# Homo sapiens SPPL2B – Signal peptide peptidase-like 2B [Q8TCT7]

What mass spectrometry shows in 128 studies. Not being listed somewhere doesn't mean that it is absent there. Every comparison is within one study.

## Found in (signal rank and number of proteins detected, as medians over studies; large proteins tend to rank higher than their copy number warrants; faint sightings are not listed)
MO3.13 cells	#860 of 1300 (1 study)
SW1463 cells	#2200 of 8600 (1 study)
sperm	#1700 of 5000 (5 studies, 860 to 3400)
LGG275 astrocytoma cells	#1900 of 5300 (1 study)
NCI-H660 cells	#2700 of 9500 (1 study)
proximal tubular epithelial cells	#2500 of 6400 (1 study)
occipital artery	#2100 of 4200 (1 study)
iPSC-derived astrocytes	#3000 of 6800 (2 studies, 1700 to 4300)
Ewing sarcoma cells	#3200 of 7300 (1 study)
temporal artery	#2500 of 4200 (1 study)
COR-L24 cells	#3700 of 8500 (1 study)
brain microvascular endothelial cells	#3000 of 5300 (1 study)
MIA PaCa-2 cells	#3800 of 8600 (1 study)
BE(2)-C cells	#3600 of 7400 (1 study)
LS174T cells	#3200 of 6000 (1 study)
MV4-11 cells	#3800 of 8100 (2 studies, 1600 to 6000)
cholangiocytes	#3700 of 7500 (1 study)
hESC-derived organoids	#3700 of 7200 (1 study)
KM12 cells	#3600 of 6700 (1 study)
colon goblet cells	#3700 of 6800 (1 study)
IMR-90 cells	#3900 of 7500 (1 study)
Merkel cell carcinoma xenograft tumor (Homo sapiens with Mus musculus)	#4700 of 11000 (1 study)
AML cells	#3500 of 5700 (1 study)
CD4+ T cells	#4200 of 7700 (1 study)
endothelial colony forming cells	#4300 of 8300 (1 study)
SEM cells	#4300 of 8100 (1 study)
iPSC-derived cardiomyocytes	#5000 of 11000 (1 study)
granulosa cells	#3600 of 5700 (1 study)
patient-derived tumoroids	#3900 of 6600 (1 study)
MFM223 and MDA-MB-231 cells	#4000 of 6900 (1 study)
iPSC-derived neural cells	#4400 of 8300 (1 study)
MAST109 cells	#4600 of 8700 (1 study)
iPSC-derived cardiac cells	#4100 of 6800 (1 study)
Flp-In T-REx 293 cells	#4500 of 8300 (1 study)
iPSC-derived endothelial cells	#4100 of 6700 (1 study)
BT-549 cells	#4200 of 7200 (2 studies, 4100 to 4400)
hepatic stellate cells	#4000 of 6400 (1 study)
jejunal enteroids	#4100 of 6700 (1 study)
induced pluripotent stem cells	#4400 of 7800 (6 studies, 3800 to 5000)
iPSC-derived neurons	#4400 of 7600 (2 studies, 4300 to 4500)
MRC-5 cells (Homo sapiens with Simian adenovirus Y25 with Severe acute respiratory syndrome coronavirus 2)	#3900 of 5900 (1 study)
Mast97 cells	#4800 of 8700 (1 study)
jejunal enterocytes	#4000 of 6200 (1 study)
articular chondrocytes	#4400 of 7200 (1 study)
embryonic stem cells	#4700 of 8300 (2 studies, 3600 to 5800)
induced neurons	#4600 of 7600 (1 study)
differentiated neural progenitor cells	#4000 of 5900 (1 study)
MRC-5 cells	#4100 of 5900 (1 study)
neural stem cells	#4900 of 8400 (2 studies, 3900 to 5900)
LNCaP cells	#4700 of 7600 (2 studies, 4400 to 5100)
transplanted colon organoids	#4500 of 6700 (1 study)
head and neck squamous cell carcinoma tumor	#5300 of 9200 (1 study)
Huh7 cells	#5500 of 9800 (3 studies, 2400 to 6300)
U2OS cells	#5400 of 9300 (2 studies, 5200 to 5600)
HEK293 cells	#5200 of 8500 (2 studies, 4800 to 5500)
MDA-MB-231 cells	#5400 of 9300 (3 studies, 4500 to 6000)
TT cells	#5100 of 8100 (1 study)
KM12C cells	#4700 of 6800 (1 study)
mesangial cells	#4700 of 6800 (1 study)
K562 cells	#5000 of 7700 (1 study)
lung	#5400 of 8800 (1 study)
A549 cells	#5000 of 7500 (3 studies, 4300 to 5100)
Jurkat cells	#5200 of 8000 (4 studies, 4200 to 6100)
D283 Med cells	#5800 of 9600 (1 study)
SH-SY5Y cells	#5500 of 8600 (2 studies, 5300 to 5700)
cardiac endothelial cells	#5500 of 8400 (1 study)
HFFF-TERT fibroblasts (Homo sapiens with Human betaherpesvirus 5)	#5400 of 7800 (1 study)
HUVEC	#5600 of 8500 (1 study)
fibroblasts	#5300 of 7600 (1 study)
kidney endothelial cells	#5600 of 8500 (1 study)
ARPE-19 cells	#5600 of 8300 (1 study)
blood outgrowth endothelial cells	#5600 of 8300 (1 study)
colorectal tumor	#6200 of 10000 (1 study)
liver endothelial cells	#5800 of 8400 (1 study)
lung endothelial cells	#5900 of 8500 (1 study)
kidney tubular epithelial cells	#6200 of 9200 (1 study)
A549 cells (Homo sapiens with Influenza A virus)	#6000 of 8600 (1 study)
PC-3 cells	#6100 of 9000 (1 study)
KCNR cells	#6100 of 8700 (1 study)
prostate cancer cells	#6500 of 9600 (1 study)
LS180 cells	#7200 of 11000 (1 study)

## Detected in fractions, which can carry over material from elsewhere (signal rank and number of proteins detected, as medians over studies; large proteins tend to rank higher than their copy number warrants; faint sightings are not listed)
plasma cells, cell surface	#670 of 3500 (1 study)
A549 cells, late endosomes (Homo sapiens with Influenza A virus)	#1400 of 7200 (1 study)
A549 cells, early endosomes (Homo sapiens with Influenza A virus)	#1800 of 7400 (1 study)

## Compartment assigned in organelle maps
plasma membrane	iNeurons

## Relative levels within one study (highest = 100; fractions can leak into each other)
BT-549 cells 100, MDA-MB-231 cells 49, HCC2157 cells 47, SUM185PE cells 44, down to HCC1937 cells 27
KOPN-8 cells cell surface 100, SEM cells cell surface 93, SUP-B15 cells cell surface 85, REH cells cell surface 76, down to BV-173 cells cell surface 20
COG-LL-394h cells 100, MHH-CALL-4 cells 89, Kasumi-10 cells 62, SUP-B15 cells 61, down to MN-60 cells 20
COR-L24 cells 100, TT cells 38, KYSE-270 cells 7, SU.86.86 cells 5

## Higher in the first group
22Rv1 prostate cancer cells vs benign RWPE-1 cells, both in MEM — human 22Rv1 prostate cancer cells vs human RWPE-1 benign prostate epithelial cells — 1.8-fold (n=3)
adrenocortical tumour vs normal adrenal tissue — adrenal gland tissue from children — 1.6-fold (n=32)
osteogenic induction for 14 days vs growth medium (day 0), mock control cells — human ASC/TERT1 adipose-derived mesenchymal stem cells carrying an empty vector — 1.9-fold (n=3)
osteogenic induction for 14 days vs growth medium (day 0), control shRNA cells — human ASC/TERT1 adipose-derived mesenchymal stem cells carrying a control shRNA vector — 2-fold (n=3)
1% O2 vs 20% O2 for 7 days — primary human coronary artery endothelial cells cultured for 7 days — quantified only in 1% O2 (n=5)
Torin plus ATR inhibitor vs Torin alone — cultured human cells (FamB set) — 1.4-fold (n=4)
STM METTL3 inhibitor vs DMSO — cultured human cells — 1.6-fold (n=4)
5 µM FRB56 vs untreated — patient-derived GNS166 glioma stem cells cultured as adherent neural stem cell cultures — 1.5-fold (n=4)
chloroquine vs untreated — human Hap1 cells — 1.8-fold (n=2)
gefitinib-resistant HCC827/GR vs parental HCC827 — human HCC827 lung adenocarcinoma cells — 2.4-fold (n=3)
auxin-induced UPF1 depletion (12 h) vs DMSO — human HCT116 cells with auxin-inducible degron-tagged UPF1 — 1.9-fold (n=3)
auxin-induced UPF1 depletion (15 h) vs DMSO — human HCT116 cells with auxin-inducible degron-tagged UPF1 — 1.9-fold (n=5)
auxin-induced UPF1 depletion (18 h) vs DMSO — human HCT116 cells with auxin-inducible degron-tagged UPF1 — 1.8-fold (n=5)
auxin-induced UPF1 depletion (24 h) vs DMSO — human HCT116 cells with auxin-inducible degron-tagged UPF1 — 2.1-fold (n=4)
chronic heat stress 39 °C for 4 days vs 37 °C, wild type — human HEK293T cells — 2.1-fold (n=3)
chronic heat stress 39 °C for 4 days vs 37 °C, Hsp90α knockout — human HEK293T cells — 1.9-fold (n=3)
chronic heat stress 39 °C for 4 days vs 37 °C, Hsp90β knockout — human HEK293T cells — 1.7-fold (n=3)
iPSC 201B7 vs parental dermal fibroblasts — human induced pluripotent stem cells 201B7 vs human dermal fibroblasts HDF1388 in culture — 1.5-fold (n=3)
day 7 of differentiation vs day 0 iPSCs — human Ff-I01 iPSCs differentiated into hepatocyte-like cells in 2D culture — 1.6-fold (n=3)
day 9 of differentiation vs day 0 iPSCs — human Ff-I01 iPSCs differentiated into hepatocyte-like cells in 2D culture — 1.6-fold (n=3)
day 11 of differentiation vs day 0 iPSCs — human Ff-I01 iPSCs differentiated into hepatocyte-like cells in 2D culture — 1.6-fold (n=3)
day 13 of differentiation vs day 0 iPSCs — human Ff-I01 iPSCs differentiated into hepatocyte-like cells in 2D culture — 2.1-fold (n=3); this study has 2 more such comparisons
basal-out suspension culture vs Matrigel culture, both in differentiation medium for 6 days — human jejunal enteroids derived from adult stem cells — 2.4-fold (n=4)
pitavastatin (24 h) vs DMSO, in BRAF-inhibitor resistant cells — human K029A melanoma cells — 1.4-fold (n=3)
MYLIP knockdown vs non-targeting control — lysosomes isolated by Lyso-IP from human K562 CRISPRi cells (total lysosomal extract) — 1.5-fold (n=3)
ATP6V1E1 knockdown vs non-targeting control — lysosomes isolated by Lyso-IP from human K562 CRISPRi cells (total lysosomal extract) — 2.3-fold (n=3)
LNCaP prostate cancer cells vs benign RWPE-1 cells, both in MEM — human LNCaP prostate cancer cells vs human RWPE-1 benign prostate epithelial cells — 1.6-fold (n=3)
day 15 of differentiation vs day 0, wild type — human LUHMES cells differentiated towards neurons in culture — 3.6-fold (n=3)
talazoparib (50 nM, 48 h) vs DMSO — human MEL202 uveal melanoma cells with SF3B1 R625G mutation — 1.3-fold (n=3)
IFN-γ (48 h) vs no IFN-γ, both with PTP4A1 siRNA — human NCI-H1944 lung adenocarcinoma cells — 1.3-fold (n=3)
EZH2 inhibitor vs DMSO — human OCI-Ly18 diffuse large B cell lymphoma cells — 1.6-fold (n=4)
DOT1L inhibitor plus EZH2 inhibitor vs DMSO — human OCI-Ly18 diffuse large B cell lymphoma cells — 1.8-fold (n=4)
RMC-7977 (168 h) vs DMSO — human PANC-1 pancreatic cancer cells — 2.2-fold (n=3)
PC3 prostate cancer cells vs benign RWPE-1 cells, both in MEM — human PC3 prostate cancer cells vs human RWPE-1 benign prostate epithelial cells — 1.9-fold (n=3)
differentiation for 10 days vs undifferentiated, wild type — human SH-SY5Y neuroblastoma cells — 1.7-fold (n=3)
DOT1L inhibitor plus EZH2 inhibitor vs DMSO — human SU-DHL-6 diffuse large B cell lymphoma cells — 1.7-fold (n=4)
temozolomide for 6 days vs untreated — human U251 glioblastoma cells under continuous temozolomide treatment — 3.1-fold (n=5)
temozolomide for 10 days vs untreated — human U251 glioblastoma cells under continuous temozolomide treatment — 2.7-fold (n=5)
oscillatory shear stress vs static — human umbilical vein endothelial cells (HUVEC) cultured under flow or static conditions — 1.8-fold (n=4)

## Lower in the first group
TGS1 knockdown vs control shRNA — human acute myeloid leukaemia cells — 3.9-fold (n=3)
orthochromatic stage vs polychromatophilic stage — FACS-sorted erythroid cells from in vitro differentiation of human CD34+ hematopoietic stem and progenitor cells — 3.4-fold (n=4)
CB039 (24 h) vs DMSO — human HCT-116 colon cancer cells — quantified only in DMSO (n=4)
KRAS G12D vs wild-type KRAS expression — human HEK293 Flp-In T-REx cells with tetracycline-induced KRAS-APEX2 fusion — 1.5-fold (n=3)
BI03058451 (1 µM, 24 h) vs DMSO — human HEK293 cells — 1.6-fold (n=3)
cycloheximide (100 µg/ml, 24 h) vs DMSO — human HEK293 cells — 1.5-fold (n=3)
CC-885 (1 µM, 24 h) vs DMSO — human HEK293 cells — 1.5-fold (n=3)
SDHA knockout vs control — human HEK293 cells — 2.2-fold (n=3)
diclofenac plus interleukin-6 vs interleukin-6 alone — human HepG2 hepatoma cells — 1.9-fold (n=3)
acetaminophen vs DMSO vehicle — human HepG2 hepatoma cells — 1.8-fold (n=3)
diclofenac vs DMSO vehicle — human HepG2 hepatoma cells — 3-fold (n=3)
day 4 vs day 0 of neuronal differentiation — H9 human embryonic stem cells differentiating into induced neurons by NGN2 induction — 1.5-fold (n=2)
day 6 vs day 0 of neuronal differentiation — H9 human embryonic stem cells differentiating into induced neurons by NGN2 induction — 1.5-fold (n=2)
day 8 vs day 0 of neuronal differentiation — H9 human embryonic stem cells differentiating into induced neurons by NGN2 induction — 1.8-fold (n=2)
day 10 vs day 0 of neuronal differentiation — H9 human embryonic stem cells differentiating into induced neurons by NGN2 induction — 1.6-fold (n=2)
day 12 vs day 0 of neuronal differentiation — H9 human embryonic stem cells differentiating into induced neurons by NGN2 induction — 1.7-fold (n=2)
passage 0 vs day 17 of differentiation — human induced pluripotent stem cells differentiated into keratinocytes in culture — 3.1-fold (n=5)
pitavastatin plus GGPP vs pitavastatin alone, in BRAF-inhibitor resistant cells — human K029A melanoma cells — 1.4-fold (n=3)
tamoxifen-resistant (TAMR) vs parental, both serum-starved and unstimulated — human MCF7 breast cancer cells — 1.6-fold (n=3)
dexamethasone plus spironolactone 10 µM vs solvent control — human MM1.S multiple myeloma cells — 1.6-fold (n=4)
100 nM carfilzomib (4 h) vs DMSO — human OPM2 multiple myeloma cells — 1.4-fold (n=3)
5 uM brequinar (7 days) vs DMSO — human PaTu-8902 pancreatic cancer cells — 1.3-fold (n=3)

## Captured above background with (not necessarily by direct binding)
TXNDC15-GFP pull-down vs control IP — GFP pull-downs from human cultured epithelial cells — 5.7-fold (n=2)
ZDHHC20(Y181G) vs wild-type ZDHHC20, both labelled with 18-Bz probe — probe-labelled, click-enriched proteins from human HEK293T cells overexpressing ZDHHC20 — quantified only in Y181G mutant (n=4)

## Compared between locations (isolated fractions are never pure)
hepatic stellate cells vs hepatocytes — Homo sapiens — quantified only in Stellate cells (n=3)

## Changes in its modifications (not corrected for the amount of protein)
S570 phosphorylation (Q8TCT7): 10% serum (10 min) vs untreated — human cardiac myocytes (HCM) in culture — 2-fold higher (n=4)
S583 phosphorylation (Q8TCT7): DYRK1A(WT)-SFB overexpression vs parental — human RPE-1 retinal pigment epithelial cells — 2.8-fold higher (n=4)
S583 phosphorylation (Q8TCT7): kinase-dead DYRK1A(K188R)-SFB vs wild-type DYRK1A-SFB overexpression — human RPE-1 retinal pigment epithelial cells — 3.5-fold lower (n=4)